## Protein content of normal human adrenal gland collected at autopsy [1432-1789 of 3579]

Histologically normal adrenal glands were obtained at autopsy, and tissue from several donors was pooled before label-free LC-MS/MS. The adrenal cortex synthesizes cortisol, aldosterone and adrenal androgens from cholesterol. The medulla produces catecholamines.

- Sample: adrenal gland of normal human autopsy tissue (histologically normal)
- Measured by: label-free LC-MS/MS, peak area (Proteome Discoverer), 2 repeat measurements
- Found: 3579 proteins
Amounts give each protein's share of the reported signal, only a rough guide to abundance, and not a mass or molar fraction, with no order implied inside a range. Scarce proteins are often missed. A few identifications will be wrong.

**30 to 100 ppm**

| gene | description |
| --- | --- |
| ABCB6 | ATP-binding cassette sub-family B member 6 |
| ABLIM1 | Actin-binding LIM protein 1 |
| ACAD8 | Isobutyryl-CoA dehydrogenase, mitochondrial |
| ADD3 | Gamma-adducin |
| ADIPOQ | Adiponectin |
| ADPRS | ADP-ribosylhydrolase ARH3 |
| AFG2A | ATPase family gene 2 protein homolog A |
| AFG3L2 | Mitochondrial inner membrane m-AAA protease component AFG3L2 |
| AIP | AH receptor-interacting protein |
| AKAP12 | A-kinase anchor protein 12 |
| AKR1B10 | Aldo-keto reductase family 1 member B10 |
| ALDH16A1 | Aldehyde dehydrogenase family 16 member A1 |
| ALDH18A1 | Delta-1-pyrroline-5-carboxylate synthase |
| ALDH5A1 | Succinate-semialdehyde dehydrogenase, mitochondrial |
| ALOX5AP | Arachidonate 5-lipoxygenase-activating protein |
| ALYREF | THO complex subunit 4 |
| ANP32E | Acidic leucine-rich nuclear phosphoprotein 32 family member E |
| ANXA11 | Annexin A11 |
| AP1G2 | AP-1 complex subunit gamma-like 2 |
| AP3B1 | AP-3 complex subunit beta-1 |
| AP3M1 | AP-3 complex subunit mu-1 |
| API5 | Apoptosis inhibitor 5 |
| APOO | MICOS complex subunit MIC26 |
| ARF6 | ADP-ribosylation factor 6 |
| ARMC10 | Armadillo repeat-containing protein 10 |
| ARPC3 | Actin-related protein 2/3 complex subunit 3 |
| ARPC5L | Actin-related protein 2/3 complex subunit 5-like protein |
| ATL2 | Atlastin-2 |
| ATP2B2 | Plasma membrane calcium-transporting ATPase 2 |
| ATP6AP1 | V-type proton ATPase subunit S1 |
| ATP6V0A1 | V-type proton ATPase 116 kDa subunit a 1 |
| ATP6V1B1 | V-type proton ATPase subunit B, kidney isoform |
| ATXN2L | Ataxin-2-like protein |
| AUH | Methylglutaconyl-CoA hydratase, mitochondrial |
| BAG6 | Large proline-rich protein BAG6 |
| BCKDHA | 2-oxoisovalerate dehydrogenase subunit alpha, mitochondrial |
| BCS1L | Mitochondrial chaperone BCS1 |
| BTD | Biotinidase |
| C2CD2 | C2 domain-containing protein 2 |
| C8G | Complement component C8 gamma chain |
| CAB39 | Calcium-binding protein 39 |
| CAST | Calpastatin |
| CAVIN3 | Caveolae-associated protein 3 |
| CCDC90B | Coiled-coil domain-containing protein 90B, mitochondrial |
| CCN3 | CCN family member 3 |
| CCS | Copper chaperone for superoxide dismutase |
| CD14 | Monocyte differentiation antigen CD14 |
| CD44 | CD44 antigen |
| CD47 | Leukocyte surface antigen CD47 |
| CD55 | Complement decay-accelerating factor |
| CD74 | HLA class II histocompatibility antigen gamma chain |
| CFHR1 | Complement factor H-related protein 1 |
| CFHR2 | Complement factor H-related protein 2 |
| CHMP4B | Charged multivesicular body protein 4b |
| CLEC3B | Tetranectin |
| CLPP | ATP-dependent Clp protease proteolytic subunit, mitochondrial |
| CLTB | Clathrin light chain B |
| COL1A1 | Collagen alpha-1(I) chain |
| COL6A6 | Collagen alpha-6(VI) chain |
| COMMD3 | COMM domain-containing protein 3 |
| COPG2 | Coatomer subunit gamma-2 |
| COPS6 | COP9 signalosome complex subunit 6 |
| COQ3 | Ubiquinone biosynthesis O-methyltransferase, mitochondrial |
| COQ8A | Atypical kinase COQ8A, mitochondrial |
| CORO1C | Coronin-1C |
| CPNE1 | Copine-1 |
| CPVL | Probable serine carboxypeptidase CPVL |
| CRAT | Carnitine O-acetyltransferase |
| CRK | Adapter molecule crk |
| CSNK2B | Casein kinase II subunit beta |
| CTBP1 | C-terminal-binding protein 1 |
| CTSC | Dipeptidyl peptidase 1 |
| CTSH | Pro-cathepsin H |
| CTSZ | Cathepsin Z |
| CYFIP2 | Cytoplasmic FMR1-interacting protein 2 |
| DAB2 | Disabled homolog 2 |
| DCXR | L-xylulose reductase |
| DDX19A | ATP-dependent RNA helicase DDX19A |
| DDX19B | ATP-dependent RNA helicase DDX19B |
| DDX4 | Probable ATP-dependent RNA helicase DDX4 |
| DDX6 | Probable ATP-dependent RNA helicase DDX6 |
| DHX15 | ATP-dependent RNA helicase DHX15 |
| DIABLO | Diablo IAP-binding mitochondrial protein |
| DNAJA1 | DnaJ homolog subfamily A member 1 |
| DNAJA3 | DnaJ homolog subfamily A member 3, mitochondrial |
| DNAJB1 | DnaJ homolog subfamily B member 1 |
| DNAJB4 | DnaJ homolog subfamily B member 4 |
| DNAJC5 | DnaJ homolog subfamily C member 5 |
| DNM1L | Dynamin-1-like protein |
| DNPH1 | 5-hydroxymethyl-dUMP N-hydrolase |
| DYNC1LI2 | Cytoplasmic dynein 1 light intermediate chain 2 |
| DYSF | Dysferlin |
| ECE1 | Endothelin-converting enzyme 1 |
| ECHDC2 | Enoyl-CoA hydratase domain-containing protein 2, mitochondrial |
| EHD1 | EH domain-containing protein 1 |
| EHD3 | EH domain-containing protein 3 |
| EIF3B | Eukaryotic translation initiation factor 3 subunit B |
| EIF3D | Eukaryotic translation initiation factor 3 subunit D |
| EIF3F | Eukaryotic translation initiation factor 3 subunit F |
| EIF3G | Eukaryotic translation initiation factor 3 subunit G |
| EIF3I | Eukaryotic translation initiation factor 3 subunit I |
| EIF3J | Eukaryotic translation initiation factor 3 subunit J |
| EIF3K | Eukaryotic translation initiation factor 3 subunit K |
| ELAVL1 | ELAV-like protein 1 |
| EMC1 | ER membrane protein complex subunit 1 |
| ENDOD1 | Endonuclease domain-containing 1 protein |
| ENOPH1 | Enolase-phosphatase E1 |
| EPB41 | Protein 4.1 |
| EPB41L3 | Band 4.1-like protein 3 |
| EPB42 | Protein 4.2 |
| EPPK1 | Epiplakin |
| ERMP1 | Endoplasmic reticulum metallopeptidase 1 |
| ESRP1 | Epithelial splicing regulatory protein 1 |
| ESRP2 | Epithelial splicing regulatory protein 2 |
| FARSA | Phenylalanine--tRNA ligase alpha subunit |
| FBLN5 | Fibulin-5 |
| FBXO2 | F-box only protein 2 |
| FCGRT | IgG receptor FcRn large subunit p51 |
| FERMT1 | Fermitin family homolog 1 |
| FHL2 | Four and a half LIM domains protein 2 |
| FYN | Tyrosine-protein kinase Fyn |
| GALNS | N-acetylgalactosamine-6-sulfatase |
| GATM | Glycine amidinotransferase, mitochondrial |
| GBP1 | Guanylate-binding protein 1 |
| GBP2 | Guanylate-binding protein 2 |
| GCSH | Glycine cleavage system H protein, mitochondrial |
| GHDC | GH3 domain-containing protein |
| GIPC2 | PDZ domain-containing protein GIPC2 |
| GNA11 | Guanine nucleotide-binding protein subunit alpha-11 |
| GNAQ | Guanine nucleotide-binding protein G(q) subunit alpha |
| GNG12 | Guanine nucleotide-binding protein G(I)/G(S)/G(O) subunit gamma-12 |
| GORASP2 | Golgi reassembly-stacking protein 2 |
| GSS | Glutathione synthetase |
| GSTT2B | Glutathione S-transferase theta-2B |
| H6PD | GDH/6PGL endoplasmic bifunctional protein |
| HDGF | Hepatoma-derived growth factor |
| HDLBP | Vigilin |
| HKDC1 | Hexokinase HKDC1 |
| HLA-DPA1 | HLA class II histocompatibility antigen, DP alpha 1 chain |
| HLA-DPB1 | HLA class II histocompatibility antigen, DP beta 1 chain |
| HNRNPUL1 | Heterogeneous nuclear ribonucleoprotein U-like protein 1 |
| HNRNPUL2 | Heterogeneous nuclear ribonucleoprotein U-like protein 2 |
| HPRT1 | Hypoxanthine-guanine phosphoribosyltransferase |
| HSD17B8 | (3R)-3-hydroxyacyl-CoA dehydrogenase |
| IFI16 | Gamma-interferon-inducible protein 16 |
| IGF2R | Cation-independent mannose-6-phosphate receptor |
| IGHV1-3 | Immunoglobulin heavy variable 1-3 |
| IMPA1 | Inositol monophosphatase 1 |
| IQGAP2 | Ras GTPase-activating-like protein IQGAP2 |
| ISCU | Iron-sulfur cluster assembly enzyme ISCU |
| ISOC2 | Isochorismatase domain-containing protein 2 |
| IST1 | IST1 homolog |
| ITGA3 | Integrin alpha-3 |
| ITIH1 | Inter-alpha-trypsin inhibitor heavy chain H1 |
| JCHAIN | Immunoglobulin J chain |
| KARS1 | Lysine--tRNA ligase |
| KDSR | 3-ketodihydrosphingosine reductase |
| KGD4 | Alpha-ketoglutarate dehydrogenase component 4 |
| KHSRP | Far upstream element-binding protein 2 |
| LAMP2 | Lysosome-associated membrane glycoprotein 2 |
| LCK | Tyrosine-protein kinase Lck |
| LDHAL6B | L-lactate dehydrogenase A-like 6B |
| LGMN | Legumain |
| LIMS2 | LIM and senescent cell antigen-like-containing domain protein 2 |
| LMOD1 | Leiomodin-1 |
| LRRC47 | Leucine-rich repeat-containing protein 47 |
| LSM2 | U6 snRNA-associated Sm-like protein LSm2 |
| LXN | Latexin |
| MACF1 | Microtubule-actin cross-linking factor 1, isoforms 1/2/3/4/5 |
| MANF | Mesencephalic astrocyte-derived neurotrophic factor |
| MAP4 | Microtubule-associated protein 4 |
| MAPK10 | Mitogen-activated protein kinase 10 |
| MAPK8 | Mitogen-activated protein kinase 8 |
| MAPK9 | Mitogen-activated protein kinase 9 |
| MIA3 | Transport and Golgi organization protein 1 homolog |
| MLYCD | Malonyl-CoA decarboxylase, mitochondrial |
| MOB4 | MOB-like protein phocein |
| MPDU1 | Mannose-P-dolichol utilization defect 1 protein |
| MRAS | Ras-related protein M-Ras |
| MRPL12 | Large ribosomal subunit protein bL12m |
| MRPL44 | Large ribosomal subunit protein mL44 |
| MYCBP2 | E3 ubiquitin-protein ligase MYCBP2 |
| MYPN | Myopalladin |
| NAGA | Alpha-N-acetylgalactosaminidase |
| NAGK | N-acetyl-D-glucosamine kinase |
| NANS | N-acetylneuraminate-9-phosphate synthase |
| NARS1 | Asparagine--tRNA ligase, cytoplasmic |
| NDRG4 | Protein NDRG4 |
| NDUFA7 | NADH dehydrogenase [ubiquinone] 1 alpha subcomplex subunit 7 |
| NDUFB9 | NADH dehydrogenase [ubiquinone] 1 beta subcomplex subunit 9 |
| NFKB1 | Nuclear factor NF-kappa-B p105 subunit |
| NFS1 | Cysteine desulfurase |
| NHERF1 | Na(+)/H(+) exchange regulatory cofactor NHE-RF1 |
| NLRX1 | NLR family member X1 |
| NMNAT1 | Nicotinamide/nicotinic acid mononucleotide adenylyltransferase 1 |
| NPTN | Neuroplastin |
| NRCAM | Neuronal cell adhesion molecule |
| NT5E | 5'-nucleotidase |
| NUBP2 | Cytosolic Fe-S cluster assembly factor NUBP2 |
| NUCB1 | Nucleobindin-1 |
| NUDT5 | ADP-sugar pyrophosphatase |
| OSTF1 | Osteoclast-stimulating factor 1 |
| OXCT1 | Succinyl-CoA:3-ketoacid coenzyme A transferase 1, mitochondrial |
| PACSIN3 | Protein kinase C and casein kinase substrate in neurons protein 3 |
| PALLD | Palladin |
| PARVA | Alpha-parvin |
| PBXIP1 | Pre-B-cell leukemia transcription factor-interacting protein 1 |
| PCMT1 | Protein-L-isoaspartate(D-aspartate) O-methyltransferase |
| PDCD10 | Programmed cell death protein 10 |
| PDCD5 | Programmed cell death protein 5 |
| PDLIM7 | PDZ and LIM domain protein 7 |
| PDXP | Chronophin |
| PEA15 | Astrocytic phosphoprotein PEA-15 |
| PEPD | Xaa-Pro dipeptidase |
| PFDN4 | Prefoldin subunit 4 |
| PFDN6 | Prefoldin subunit 6 |
| PICALM | Phosphatidylinositol-binding clathrin assembly protein |
| PIGS | GPI-anchor transamidase component PIGS |
| PITPNA | Phosphatidylinositol transfer protein alpha isoform |
| PITPNB | Phosphatidylinositol transfer protein beta isoform |
| PLAA | Phospholipase A-2-activating protein |
| PML | Protein PML |
| PMPCB | Mitochondrial-processing peptidase subunit beta |
| PNP | Purine nucleoside phosphorylase |
| PNPO | Pyridoxine-5'-phosphate oxidase |
| PPCS | Phosphopantothenate--cysteine ligase |
| PPIL3 | Peptidyl-prolyl cis-trans isomerase-like 3 |
| PPP2R2A | Serine/threonine-protein phosphatase 2A 55 kDa regulatory subunit B alpha isoform |
| PPP6C | Serine/threonine-protein phosphatase 6 catalytic subunit |
| PRCP | Lysosomal Pro-X carboxypeptidase |
| PREP | Prolyl endopeptidase |
| PRKCB | Protein kinase C beta type |
| PRRC1 | Protein PRRC1 |
| PSMB8 | Proteasome subunit beta type-8 |
| PSMC2 | 26S proteasome regulatory subunit 7 |
| PSMC4 | 26S proteasome regulatory subunit 6B |
| PSMD10 | 26S proteasome non-ATPase regulatory subunit 10 |
| PSMD13 | 26S proteasome non-ATPase regulatory subunit 13 |
| PSMD4 | 26S proteasome non-ATPase regulatory subunit 4 |
| PSMD6 | 26S proteasome non-ATPase regulatory subunit 6 |
| PSMD9 | 26S proteasome non-ATPase regulatory subunit 9 |
| PSPC1 | Paraspeckle component 1 |
| PTGFRN | Prostaglandin F2 receptor negative regulator |
| PTMS | Parathymosin |
| Q6ZSR9 | Uncharacterized protein FLJ45252 |
| RAB31 | Ras-related protein Rab-31 |
| RABGGTB | Geranylgeranyl transferase type-2 subunit beta |
| RAD23A | UV excision repair protein RAD23 homolog A |
| RAP2B | Ras-related protein Rap-2b |
| RBM25 | RNA-binding protein 25 |
| RBP1 | Retinol-binding protein 1 |
| RDH11 | Retinol dehydrogenase 11 |
| RDH14 | Retinol dehydrogenase 14 |
| REEP5 | Receptor expression-enhancing protein 5 |
| RIDA | 2-iminobutanoate/2-iminopropanoate deaminase |
| RMDN1 | Regulator of microtubule dynamics protein 1 |
| RO60 | RNA-binding protein RO60 |
| ROCK1 | Rho-associated protein kinase 1 |
| RPA2 | Replication protein A 32 kDa subunit |
| RPA3 | Replication protein A 14 kDa subunit |
| RPL35A | Large ribosomal subunit protein eL33 |
| RPS4Y1 | Small ribosomal subunit protein eS4, Y isoform 1 |
| RRM2B | Ribonucleoside-diphosphate reductase subunit M2 B |
| SARS1 | Serine--tRNA ligase, cytoplasmic |
| SEC11A | Signal peptidase complex catalytic subunit SEC11A |
| SEC13 | Protein SEC13 homolog |
| SEC62 | Translocation protein SEC62 |
| SERPINC1 | Antithrombin-III |
| SGTA | Small glutamine-rich tetratricopeptide repeat-containing protein alpha |
| SH3BGRL3 | SH3 domain-binding glutamic acid-rich-like protein 3 |
| SLC25A10 | Mitochondrial dicarboxylate carrier |
| SLC25A20 | Mitochondrial carnitine/acylcarnitine carrier protein |
| SLC27A1 | Long-chain fatty acid transport protein 1 |
| SLC27A6 | Long-chain fatty acid transport protein 6 |
| SLC3A2 | Amino acid transporter heavy chain SLC3A2 |
| SMG1 | Serine/threonine-protein kinase SMG1 |
| SNAP91 | Clathrin coat assembly protein AP180 |
| SNTB1 | Beta-1-syntrophin |
| SNTB2 | Beta-2-syntrophin |
| SNX2 | Sorting nexin-2 |
| SOD3 | Extracellular superoxide dismutase [Cu-Zn] |
| SPRYD4 | SPRY domain-containing protein 4 |
| SRC | Proto-oncogene tyrosine-protein kinase Src |
| SRP14 | Signal recognition particle 14 kDa protein |
| SRP72 | Signal recognition particle subunit SRP72 |
| SRRM2 | Serine/arginine repetitive matrix protein 2 |
| SRSF1 | Serine/arginine-rich splicing factor 1 |
| SRSF4 | Serine/arginine-rich splicing factor 4 |
| SRSF6 | Serine/arginine-rich splicing factor 6 |
| SRSF9 | Serine/arginine-rich splicing factor 9 |
| SSBP1 | Single-stranded DNA-binding protein, mitochondrial |
| STAB1 | Stabilin-1 |
| STARD10 | START domain-containing protein 10 |
| STAT1 | Signal transducer and activator of transcription 1-alpha/beta |
| STAT3 | Signal transducer and activator of transcription 3 |
| STRAP | Serine-threonine kinase receptor-associated protein |
| STX12 | Syntaxin-12 |
| SUMO2 | Small ubiquitin-related modifier 2 |
| SUMO3 | Small ubiquitin-related modifier 3 |
| SUN2 | SUN domain-containing protein 2 |
| SUSD2 | Sushi domain-containing protein 2 |
| SYAP1 | Synapse-associated protein 1 |
| SYNGR1 | Synaptogyrin-1 |
| TAF15 | TATA-binding protein-associated factor 2N |
| TBC1D4 | TBC1 domain family member 4 |
| TBL1XR1 | F-box-like/WD repeat-containing protein TBL1XR1 |
| TFRC | Transferrin receptor protein 1 |
| THBS1 | Thrombospondin-1 |
| TIGAR | Fructose-2,6-bisphosphatase TIGAR |
| TIMM8A | Mitochondrial import inner membrane translocase subunit Tim8 A |
| TINAGL1 | Tubulointerstitial nephritis antigen-like |
| TM9SF3 | Transmembrane 9 superfamily member 3 |
| TM9SF4 | Transmembrane 9 superfamily member 4 |
| TMED4 | Transmembrane emp24 domain-containing protein 4 |
| TMEM165 | Putative divalent cation/proton antiporter TMEM165 |
| TMEM167A | Protein kish-A |
| TMPO | Lamina-associated polypeptide 2, isoforms beta/gamma |
| TMX4 | Thioredoxin-related transmembrane protein 4 |
| TOM1 | Target of Myb1 membrane trafficking protein |
| TOMM22 | Mitochondrial import receptor subunit TOM22 homolog |
| TOR1AIP1 | Torsin-1A-interacting protein 1 |
| TPD52L1 | Tumor protein D53 |
| TPT1 | Translationally-controlled tumor protein |
| TRA2B | Transformer-2 protein homolog beta |
| TRIM25 | E3 ubiquitin/ISG15 ligase TRIM25 |
| TRNT1 | CCA tRNA nucleotidyltransferase 1, mitochondrial |
| TTR | Transthyretin |
| TWF1 | Twinfilin-1 |
| TWF2 | Twinfilin-2 |
| UBA3 | NEDD8-activating enzyme E1 catalytic subunit |
| UBA5 | Ubiquitin-like modifier-activating enzyme 5 |
| UBE2I | SUMO-conjugating enzyme UBC9 |
| UBE2M | NEDD8-conjugating enzyme Ubc12 |
| UBQLN4 | Ubiquilin-4 |
| UFD1 | Ubiquitin recognition factor in ER-associated degradation protein 1 |
| UFL1 | E3 UFM1-protein ligase 1 |
| UGDH | UDP-glucose 6-dehydrogenase |
| UPF1 | Regulator of nonsense transcripts 1 |
| USP7 | Ubiquitin carboxyl-terminal hydrolase 7 |
| UTRN | Utrophin |
| VAT1L | Synaptic vesicle membrane protein VAT-1 homolog-like |
| VBP1 | Prefoldin subunit 3 |
| VWF | von Willebrand factor |
| WDFY3 | WD repeat and FYVE domain-containing protein 3 |
| XPNPEP1 | Xaa-Pro aminopeptidase 1 |
| YES1 | Tyrosine-protein kinase Yes |

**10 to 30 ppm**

| gene | description |
| --- | --- |
| BANF1 | Barrier-to-autointegration factor |
| CAPRIN1 | Caprin-1 |
| GIT1 | ARF GTPase-activating protein GIT1 |
| NIF3L1 | NIF3-like protein 1 |
| RAB22A | Ras-related protein Rab-22A |
| RHOT2 | Mitochondrial Rho GTPase 2 |
| SH3GL1 | Endophilin-A2 |
| SHMT2 | Serine hydroxymethyltransferase, mitochondrial |
| SMAD5 | Mothers against decapentaplegic homolog 5 |
| TMEM120A | Transmembrane protein 120A |
| TP53RK | EKC/KEOPS complex subunit TP53RK |
| TYMP | Thymidine phosphorylase |